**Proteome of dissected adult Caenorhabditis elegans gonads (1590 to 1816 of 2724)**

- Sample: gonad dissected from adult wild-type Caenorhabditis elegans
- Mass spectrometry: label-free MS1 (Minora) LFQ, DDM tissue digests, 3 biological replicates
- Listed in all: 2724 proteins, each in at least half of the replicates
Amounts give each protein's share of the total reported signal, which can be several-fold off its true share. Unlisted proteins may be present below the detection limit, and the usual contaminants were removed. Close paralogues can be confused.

rank	gene	name	abundance (ppm)
1590	csn-4	COP9 signalosome complex subunit 4	28
1591	mrpl-47	Mitochondrial Ribosomal Protein, Large	28
1592	thoc-2	THO complex subunit 2	28
1593	CELE_F26E4.4	DNA-directed RNA polymerase III subunit RPC4	28
1594	CELE_T21B10.3	THO complex subunit 2	28
1595	cysl-2	Bifunctional L-3-cyanoalanine synthase/cysteine synthase	28
1596	vps-35	Vacuolar protein sorting-associated protein 35	28
1597	phf-5	PHD finger-like domain-containing protein 5A	27
1598	sel-9	Suppressor/enhancer of lin-12 protein 9	27
1599	CELE_Y42H9AR.1	GRASP55_65 domain-containing protein	27
1600	leo-1	RNA polymerase-associated protein LEO1	27
1601	mrpl-38	Mitochondrial Ribosomal Protein, Large	27
1602	CELE_Y54G11A.3	RNA helicase	27
1603	cpi-2	Cystatin cpi-2	27
1604	dhgd-1	FAD-binding PCMH-type domain-containing protein	27
1605	ctl-1	Catalase-2	27
1606	exos-2	Exosome complex component RRP4 homolog	27
1607	Y37D8A.2	Putative phospholipase B-like 1	27
1608	rhi-1	Probable rho GDP-dissociation inhibitor	27
1609	ctl-2	Peroxisomal catalase 1	27
1610	CELE_R09F10.8	DOMON domain-containing protein	27
1611	smr-1	SMN (Survival of Motor Neuron protein) Related	27
1612	C29E4.12	Protein FMC1 homolog	27
1613	CELE_Y94H6A.10	Ulp1 protease family, C-terminal catalytic domain containing protein	27
1614	nas-11	Zinc metalloproteinase nas-11	27
1615	pyk-2	Pyruvate kinase	27
1616	znf-598	RING-type E3 ubiquitin transferase	27
1617	cyn-11	Peptidyl-prolyl cis-trans isomerase 11	27
1618	arx-1	Actin-related protein 3	27
1619	hpo-19	NADH-cytochrome b5 reductase	27
1620	CELE_K11H12.8	Growth hormone-inducible transmembrane protein	26
1621	pfkb-1.1	6PF2K domain-containing protein	26
1622	gst-6	Probable glutathione S-transferase 6	26
1623	cap-2	F-actin-capping protein subunit beta	26
1624	F13E6.1	Uncharacterized protein F13E6.1	26
1625	xrn-1	5'-3' exoribonuclease 1	26
1626	rrp-8	Ribosomal RNA-processing protein 8	26
1627	rfc-4	Replication factor C subunit 4	26
1628	maph-1.1	Microtubule-associated protein homolog maph-1.1	26
1629	bpnt-1	3'(2'), 5'-BisPhosphate NucleoTidase 1 homolog	26
1630	C38C10.2	Uncharacterized transporter slc-17.2	26
1631	endu-2	Endoribonuclease	26
1632	CELE_Y54F10AR.1	Phosphatidylinositol transfer protein	26
1633	dcs-1	m7GpppX diphosphatase	26
1634	simr-1	Protein simr-1	26
1635	nduo-5	NADH-ubiquinone oxidoreductase chain 5	26
1636	rbm-22	Pre-mRNA-splicing factor RBM22	26
1637	mel-28	Protein mel-28	26
1638	ttll-12	Tubulin--tyrosine ligase-like protein 12	26
1639	cpi-1	Cystatin cpi-1	26
1640	acs-1	Fatty Acid CoA Synthetase family	26
1641	ZK512.4	Signal recognition particle 9 kDa protein	26
1642	acdh-10	Probable medium-chain specific acyl-CoA dehydrogenase 10, mitochondrial	26
1643	dhod-1	Dihydroorotate dehydrogenase (quinone), mitochondrial	26
1644	vps-32.1	Related to yeast Vacuolar Protein Sorting factor	26
1645	CELE_Y47G6A.18	Golgi phosphoprotein 3 homolog sauron	25
1646	mrpl-46	Nudix hydrolase domain-containing protein	25
1647	ivns-1	BTB domain-containing protein	25
1648	vha-2	V-type proton ATPase 16 kDa proteolipid subunit c 3	25
1649	mrpl-1	Mitochondrial Ribosomal Protein, Large	25
1650	mrpl-13	Mitochondrial Ribosomal Protein, Large	25
1651	egl-4	cGMP-dependent protein kinase egl-4	25
1652	ran-5	RanBD1 domain-containing protein	25
1653	ltah-1.1	Aminopeptidase ltah-1.1	25
1654	inx-9	Innexin	25
1655	CELE_F52B5.3	RNA helicase	25
1656	emb-8	NADPH--cytochrome P450 reductase	25
1657	tpxl-1	TPX2 (Targeting Protein for Xenopus Klp2)-Like	25
1658	stt-3	Dolichyl-diphosphooligosaccharide--protein glycosyltransferase subunit stt-3	25
1659	rho-1	Ras-like GTP-binding protein rhoA	25
1660	dnj-16	J domain-containing protein	25
1661	C56A3.5	Leucine-rich repeat-containing protein	25
1662	ntl-4	NOT-Like (Yeast CCR4/NOT complex component)	25
1663	CELE_Y53C12B.1	Utp13 domain-containing protein	25
1664	ubc-7	Probable ubiquitin-conjugating enzyme E2 7	25
1665	uaf-2	U2AF splicing factor	25
1666	mrps-14	Small ribosomal subunit protein uS14m	25
1667	mrpl-2	Ribosomal_L2_C domain-containing protein	25
1668	spp-14	Saposin B-type domain-containing protein	25
1669	mrpl-10	Mitochondrial Ribosomal Protein, Large	24
1670	skr-18	Skp1-related protein	24
1671	ucr-2.1	Ubiquinol-Cytochrome c oxidoReductase complex	24
1672	T26C12.1	2-hydroxyacyl-CoA lyase 2	24
1673	top-1	DNA topoisomerase 1	24
1674	pinn-1	Peptidyl-prolyl cis-trans isomerase	24
1675	aagr-3	DUF5110 domain-containing protein	24
1676	CELE_F53F1.3	Aldo_ket_red domain-containing protein	24
1677	pqn-83	CX domain-containing protein	24
1678	rab-6.1	Ras-related protein rab-6.1	24
1679	mrps-11	Mitochondrial Ribosomal Protein, Small	24
1680	E02H1.1	Probable dimethyladenosine transferase	24
1681	mrpl-15	39S ribosomal protein L15, mitochondrial	24
1682	pid-1	Protein pid-1	24
1683	ttr-6	TransThyretin-Related family domain	24
1684	fust-1	FUS/TLS RNA binding protein homolog	24
1685	pfk-1.1	ATP-dependent 6-phosphofructokinase 1	24
1686	cfim-1	Cleavage and polyadenylation specificity factor subunit 5	24
1687	CELE_Y50D4C.5	Drf_GBD domain-containing protein	24
1688	ebp-2	Microtubule End Binding Protein	24
1689	uba-2	SUMO-activating enzyme subunit uba-2	24
1690	pges-2	Prostaglandin E synthase 2	24
1691	let-502	Rho-associated protein kinase let-502	24
1692	wrk-1	Wrapper/Rega-1/Klingon homolog	24
1693	trap-2	Translocon-associated protein subunit beta	24
1694	CELE_F33A8.4	CTCHY-type domain-containing protein	24
1695	mtrr-1	Methionine synthase reductase	24
1696	mec-12	Tubulin alpha-3 chain	24
1697	CELE_F01F1.2	COX assembly mitochondrial protein	23
1698	rab-10	Ras-related protein Rab-10	23
1699	C48B4.10	Uncharacterized protein C48B4.10	23
1700	F54D5.7	Probable glutaryl-CoA dehydrogenase, mitochondrial	23
1701	dut-1	Deoxyuridinetriphosphatase	23
1702	nsf-1	Vesicle-fusing ATPase	23
1703	rnr-2	Ribonucleoside-diphosphate reductase small chain	23
1704	CELE_F53G2.12	Complex1_LYR_dom domain-containing protein	23
1705	CELE_T05H4.10	NopRA1 domain-containing protein	23
1706	let-60	Ras protein let-60	23
1707	erp-44.1	Thioredoxin domain-containing protein	23
1708	W09C3.4	Probable DNA-directed RNA polymerase III subunit RPC6	23
1709	mip-2	Meg-3 Interacting Protein	23
1710	CELE_F44E7.9	Rab5-interacting protein	23
1711	cpf-1	Cleavage stimulation factor 50 kDa subunit	23
1712	CELE_H06H21.8	CHK domain-containing protein	23
1713	ttc-1	TPR_REGION domain-containing protein	23
1714	ddx-46	ATP-dependent RNA helicase	23
1715	sly-1	SLY1 homolog	23
1716	F26H9.5	Probable phosphoserine aminotransferase	23
1717	CELE_ZK1055.7	Protein F37C4.5	22
1718	CELE_F28C6.8	Phosphatidylglycerophosphatase and protein-tyrosine phosphatase 1	22
1719	CELE_Y41D4A.4	Transmembrane 9 superfamily member	22
1720	K11H12.1	Putative bolA-like protein K11H12.1	22
1721	CELE_R12E2.13	MIR domain-containing protein	22
1722	CELE_F53H1.4	PHD-type domain-containing protein	22
1723	ZK1236.5	Uncharacterized protein ZK1236.5	22
1724	CELE_Y14H12B.1	C2H2-type domain-containing protein	22
1725	sbds-1	Ribosome maturation protein SBDS	22
1726	ubr-5	UBR E3 ubiquitin ligase homolog	22
1727	elc-1	Elongin-C	22
1728	CELE_Y48G10A.1	S-formylglutathione hydrolase	22
1729	tag-281	Uncharacterized protein	22
1730	CELE_W01F3.2	Uncharacterized protein	22
1731	CELE_F55A12.5	Telomere_reg-2 domain-containing protein	22
1732	M142.8	Protein-lysine N-methyltransferase M142.8	22
1733	CELE_F35E12.10	CUB_2 domain-containing protein	22
1734	hmg-1.2	High mobility group protein 1.2	22
1735	acdh-7	Acyl CoA DeHydrogenase	22
1736	mup-2	Troponin T	22
1737	tmem-120	TMEM (Human TransMEMbrane protein) homolog	22
1738	guk-1	guanylate kinase	22
1739	ttc-4	Wheel domain-containing protein	22
1740	mans-1	alpha-1,2-Mannosidase	22
1741	rad-50	DNA repair protein rad-50	22
1742	romo-1	Reactive oxygen species modulator 1	22
1743	F07F6.4	Uncharacterized protein F07F6.4	21
1744	F13B12.1	IWS1-like protein	21
1745	asg-2	Probable ATP synthase subunit g 2, mitochondrial	21
1746	C02F5.3	Uncharacterized GTP-binding protein C02F5.3	21
1747	mspn-1	Mitochondrial sorting homolog	21
1748	rfc-3	RFC (DNA replication factor) family	21
1749	unc-52	Basement membrane proteoglycan	21
1750	tac-1	Transforming acid coiled-coil-containing protein 1	21
1751	smg-4	Smg4_UPF3 domain-containing protein	21
1752	saps-1	Serine/threonine-protein phosphatase 6 regulatory subunit	21
1753	ints-3	SOSS complex subunit A homolog	21
1754	pnp-1	Purine nucleoside phosphorylase	21
1755	mrpl-4	Mitochondrial Ribosomal Protein, Large	21
1756	icl-1	Bifunctional glyoxylate cycle protein	21
1757	far-3	Fatty Acid/Retinol binding protein	21
1758	smu-1	Smu-1 suppressor of mec-8 and unc-52 protein	21
1759	gst-39	Glutathione S-Transferase	21
1760	gsp-1	Serine/threonine-protein phosphatase PP1-alpha	21
1761	ccdc-12	CCDC (Human Coiled Coil Domain Containing) homolog	21
1762	ntl-11	CCR4-NOT transcription complex subunit 11	21
1763	aipl-1	ANAPC4_WD40 domain-containing protein	21
1764	cdd-2	Cytidine deaminase	21
1765	cpn-4	Calponin-homology (CH) domain-containing protein	21
1766	CELE_Y54G11A.2	Coiled-coil domain-containing protein 25	20
1767	hgo-1	Homogentisate 1,2-dioxygenase	20
1768	evl-14	Cnd1 domain-containing protein	20
1769	chp-1	Cysteine and histidine-rich domain-containing protein 1	20
1770	CELE_F08F8.9	Uncharacterized protein	20
1771	CELE_R04D3.3	Uncharacterized protein	20
1772	uggt-1	UDP-Glucose Glycoprotein glucosylTransferase	20
1773	CELE_Y67D2.7	Early ELOngation arrest	20
1774	mvk-1	MeValonate Kinase	20
1775	fut-3	Alpha-(1,3)-fucosyltransferase fut-3	20
1776	clec-63	C-type LECtin	20
1777	sdz-27	SKN-1 Dependent Zygotic transcript	20
1778	goa-1	Guanine nucleotide-binding protein G(o) subunit alpha	20
1779	ttr-24	TransThyretin-Related family domain	20
1780	kin-2	cAMP-dependent protein kinase regulatory subunit	20
1781	ctc-1	Cytochrome c oxidase subunit 1	20
1782	F22B5.10	Calcium load-activated calcium channel homolog	20
1783	F08B12.4	Uncharacterized protein F08B12.4	20
1784	disl-2	DIS3-like exonuclease 2	20
1785	dpf-4	Peptidase_S9 domain-containing protein	20
1786	CELE_Y45G5AL.1	Late endosomal/lysosomal adaptor and MAPK and MTOR activator 1	20
1787	rsr-1	PWI domain-containing protein	20
1788	CELE_Y57E12AL.6	Uncharacterized protein	20
1789	lmtr-2	Ragulator complex protein LAMTOR2 homolog	20
1790	CELE_F17E9.4	TransThyretin-Related family domain	20
1791	ncl-1	B-box type zinc finger protein ncl-1	19
1792	npp-18	Nucleoporin SEH1	19
1793	nkb-3	Probable sodium/potassium-transporting ATPase subunit beta-3	19
1794	hpo-35	PB1 domain-containing protein	19
1795	fipr-21	FIP (Fungus-Induced Protein) Related	19
1796	gcs-1	Glutamate--cysteine ligase	19
1797	lbp-7	Fatty acid-binding protein homolog 7	19
1798	mrpl-42	Mitochondrial Ribosomal Protein, Large	19
1799	icln-1	Methylosome subunit pICln	19
1800	sup-36	SUPpressor	19
1801	cpb-3	Cytoplasmic polyadenylation element-binding protein 3	19
1802	src-1	Tyrosine protein-kinase src-1	19
1803	coq-8	Atypical kinase coq-8, mitochondrial	19
1804	unc-27	Troponin I 2	19
1805	snap-1	SNAP (Soluble NSF Attachment Protein) homolog	19
1806	dph-5	diphthine methyl ester synthase	19
1807	CELE_W07E6.2	NLE domain-containing protein	19
1808	copz-1	Probable coatomer subunit zeta	19
1809	dnj-20	DnaJ homolog dnj-20	19
1810	CELE_Y53H1B.2	Slit-like 3 protein	19
1811	CELE_W06E11.1	RNB domain-containing protein	19
1812	CELE_K10C3.5	Tr-type G domain-containing protein	19
1813	eif-2bbeta	Eukaryotic Initiation Factor	19
1814	natc-1	Protein MAK10 homolog	19
1815	mfap-1	Microfibrillar-associated protein 1	19
1816	CELE_F53F8.5	SAM domain-containing protein	19